## Homo sapiens Mitogen-activated protein kinase-binding protein 1 (MAPKBP1)

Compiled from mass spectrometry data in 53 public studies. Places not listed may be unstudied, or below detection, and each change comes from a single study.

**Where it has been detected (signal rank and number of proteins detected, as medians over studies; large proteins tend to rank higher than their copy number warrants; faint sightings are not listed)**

• D283 Med cells  #1700 of 9600 (1 study)
• RC-K8 cells  #2400 of 7800 (1 study)
• T cells  #2900 of 5400 (1 study)
• colon organoids  #3600 of 7500 (1 study)
• HFFF-TERT fibroblasts (Homo sapiens with human cytomegalovirus)  #3400 of 5800 (1 study)
• hTERT RPE-1 cells  #3900 of 7100 (1 study)
• Panc 10.05 cells  #3600 of 5500 (1 study)
• mesenchymal stem cells  #4100 of 7200 (2 studies, 3700 to 4500)
• LS180 cells  #5100 of 11000 (1 study)
• HPAC cells  #3900 of 6100 (1 study)
• cancer cell lines  #4200 of 7300 (1 study)
• HaCaT cells (Homo sapiens with Human alphaherpesvirus 1)  #4100 of 6600 (1 study)
• transplanted colon organoids  #4200 of 6700 (1 study)
• MDA-MB-468 cells  #5300 of 11000 (1 study)
• cultured breast cell line  #4300 of 6900 (1 study)
• OCI-Ly1 cells  #4600 of 7900 (1 study)
• choroid plexus organoids  #4100 of 6300 (1 study)
• LPS141 cells  #4400 of 6600 (1 study)
• LS1034 cells  #5000 of 7900 (1 study)
• TEX cells  #4600 of 6800 (1 study)
• fibroblasts  #4800 of 7300 (1 study)
• fibroblasts (Homo sapiens with Murine respirovirus)  #4900 of 7300 (1 study)
• kidney tubular epithelial cells  #5600 of 9200 (1 study)
• HEK293 cells  #6100 of 11000 (1 study)
• KCNR cells  #5500 of 8700 (1 study)
• IMR-90 cells  #5600 of 8800 (1 study)
• Jurkat cells  #5400 of 8400 (3 studies, 3800 to 6300)
• U2OS cells  #5700 of 8700 (1 study)
• MDA-MB-231 cells  #6000 of 9500 (2 studies, 5400 to 6500)
• PC-3 cells  #5800 of 9000 (1 study)
• NCI-H929 cells  #5800 of 8500 (1 study)
• HaCaT cells  #5800 of 8400 (3 studies, 4300 to 6300)
• MAST109 cells  #6000 of 8700 (1 study)
• SK-MEL-28 cells  #6800 of 11000 (1 study)
• 1321N1 cells  #7100 of 11000 (1 study)

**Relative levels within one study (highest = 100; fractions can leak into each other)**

• ALL-PO cells 100, Kasumi-10 cells 79, TMD5 cells 69, SUP-B15 cells 59, down to PEER cells 19

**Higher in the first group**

• osteogenic induction for 14 days vs growth medium (day 0), mock control cells — human ASC/TERT1 adipose-derived mesenchymal stem cells carrying an empty vector — 1.9-fold (n=3)
• osteogenic induction for 14 days vs growth medium (day 0), control shRNA cells — human ASC/TERT1 adipose-derived mesenchymal stem cells carrying a control shRNA vector — 1.6-fold (n=3)
• MLN4924 vs DMSO in complete medium — human HEK293T cells — 3.1-fold (n=4)
• day 1 vs day 0 of neuronal differentiation — H9 human embryonic stem cells differentiating into induced neurons by NGN2 induction — 1.3-fold (n=2)
• day 2 vs day 0 of neuronal differentiation — H9 human embryonic stem cells differentiating into induced neurons by NGN2 induction — 1.9-fold (n=2)
• day 4 vs day 0 of neuronal differentiation — H9 human embryonic stem cells differentiating into induced neurons by NGN2 induction — 1.7-fold (n=2)
• day 6 vs day 0 of neuronal differentiation — H9 human embryonic stem cells differentiating into induced neurons by NGN2 induction — 2-fold (n=2); this study has 2 more such comparisons
• day 60 vs day 5 of maturation, wild type — human iPSC-derived cardiomyocytes — 3.2-fold (n=3)
• day 60 vs day 5 of maturation, cTnC D65A mutant — human iPSC-derived cardiomyocytes — 4.5-fold (n=3)
• day 3 of neuronal differentiation vs undifferentiated iPSCs — human KOLF2.1J iPSCs differentiated into neurons in culture — 2.1-fold (n=5)
• apical-out suspension culture vs Matrigel culture, both in differentiation medium for 6 days — human jejunal enteroids derived from adult stem cells — 3.2-fold (n=4)
• squamous cell carcinoma vs adenocarcinoma — early-stage non-small cell lung cancer tumours — 1.3-fold (n=32)
• ZNF217 knockout vs wild type — human RC-K8 lymphoma cell clones — 1.5-fold (n=4)
• day 3 vs day 0 of neuronal induction, 2D culture — human ReNcell neural stem cells differentiated into neurons — 1.6-fold (n=2)
• day 8 vs day 0 of neuronal induction, 2D culture — human ReNcell neural stem cells differentiated into neurons — 1.5-fold (n=2)
• day 18 vs day 0 of neuronal induction, 2D culture — human ReNcell neural stem cells differentiated into neurons — 1.8-fold (n=2)
• day 3 vs day 0 of neuronal induction, 3D culture — human ReNcell neural stem cells differentiated into neurons — 1.5-fold (n=2)
• day 8 vs day 0 of neuronal induction, 3D culture — human ReNcell neural stem cells differentiated into neurons — 1.3-fold (n=2)
• CTCF degradation by IAA (24 h) vs untreated — human SEM B-cell acute lymphoblastic leukemia cells carrying an auxin-inducible degron on CTCF — 1.6-fold (n=3)
• CTCF degradation by IAA (48 h) vs untreated — human SEM B-cell acute lymphoblastic leukemia cells carrying an auxin-inducible degron on CTCF — 2-fold (n=3)
• differentiation for 10 days vs undifferentiated, wild type — human SH-SY5Y neuroblastoma cells — 1.7-fold (n=3)
• tRNALeu(TAA) transfection vs no tRNA, both with 100 nM camptothecin — human TOV-112D ovarian cancer cells treated with transfection reagent — 1.5-fold (n=3)

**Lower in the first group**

• 10 mM FAC with copper vs untreated — human Huh7 hepatoma cells — 1.6-fold (n=4)
• DMAG-17 (3 days) vs untreated — proliferative early-passage human IMR90 lung fibroblasts — 2.7-fold (n=3)

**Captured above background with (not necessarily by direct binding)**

• 3xFLAG-AMBRA1 pull-down vs 3xFLAG alone — anti-FLAG pull-downs from human BT-12 atypical teratoid rhabdoid tumor cells — quantified only in BT12 AMBRA1 (n=5)
• 3xFLAG-AMBRA1 pull-down vs 3xFLAG alone, both with pevonedistat — anti-FLAG pull-downs from human BT-12 atypical teratoid rhabdoid tumor cells — quantified only in BT12 AMBRA1 inhibitor (n=5)
• EGFP-MAST1 truncation mast168 pull-down vs EGFP alone — GFP-Trap pull-downs from human HEK293 cells overexpressing EGFP-tagged constructs — quantified only in MAST1 trunc 168 (n=3)
• NS2A BioID vs negative control — BioID proximity-labelled proteins from human T-REx HEK293 cells — 7.9-fold (n=3)

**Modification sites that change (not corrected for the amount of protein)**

• S1263 phosphorylation (O60336): MRTX1257 (24 h) vs DMSO — human MIA PaCa-2 pancreatic cancer cells — 1.4-fold higher (n=4)
• S1283 phosphorylation (O60336): 10% serum (10 min) vs untreated — human ML-1 cells — 2.6-fold lower (n=4)
• S1314 phosphorylation (O60336): 10% serum (10 min) vs untreated — human BT-474 cells — 2.2-fold higher (n=4)
• S1314 phosphorylation (O60336): 10% serum (10 min) vs untreated — human cardiac myocytes (HCM) in culture — 2-fold higher (n=4)
• S1314 phosphorylation (O60336): Salmonella infection (30 min) vs uninfected — human HCT116 cells — 1.6-fold higher (n=3)
• S1314 phosphorylation (O60336): Salmonella infection for 2 h vs 30 min — human HCT116 cells — 1.5-fold lower (n=3)
• S1314 phosphorylation (O60336): 10% serum (10 min) vs untreated — human ML-1 cells — 2.7-fold higher (n=4)
• S18 phosphorylation (O60336): 10% serum (10 min) vs untreated — human HaCaT cells — 5.3-fold lower (n=4)
• S18 and/or S20 phosphorylation (O60336): 14H SGK inhibitor vs DMSO, both with IGF1 — human HEK293 cells — 2.8-fold lower (n=3)
• S484 phosphorylation (O60336): 10% serum (10 min) vs untreated — human MIA PaCa-2 cells — 32-fold lower (n=4)
• S761 phosphorylation (O60336): MRTX1257 (24 h) vs DMSO — human MIA PaCa-2 pancreatic cancer cells — 1.4-fold higher (n=4)
• S761 phosphorylation (O60336): vvDD-IL2 vaccinia virus infection vs mock — human PANC-1 pancreatic carcinoma cells — 1.7-fold lower (n=4)
• S761 phosphorylation (O60336): DYRK1B-SFB overexpression (doxycycline, 36 h) vs DYRK1B control line — human RPE1 epithelial cells — 1.3-fold lower (n=2)
• S761 phosphorylation (O60336): kinase-dead DYRK1A(K188R)-SFB vs wild-type DYRK1A-SFB overexpression — human RPE-1 retinal pigment epithelial cells — 1.5-fold lower (n=4)
• S819 phosphorylation (O60336): 10% serum (10 min) vs untreated — human HaCaT cells — 180-fold lower (n=4)
• S819 phosphorylation (O60336): ZNF217 knockout vs wild type — human RC-K8 lymphoma cell clones — 2.3-fold higher (n=4)
• S868 phosphorylation (O60336): 2 µM rosiglitazone vs solvent control — differentiated human SGBS adipocytes at day 12 — 2.4-fold lower (n=4)
• S868 phosphorylation (O60336): differentiated adipocytes (solvent) vs preadipocytes — differentiated human SGBS adipocytes at day 12 vs human SGBS preadipocytes — 1.9-fold higher (n=4)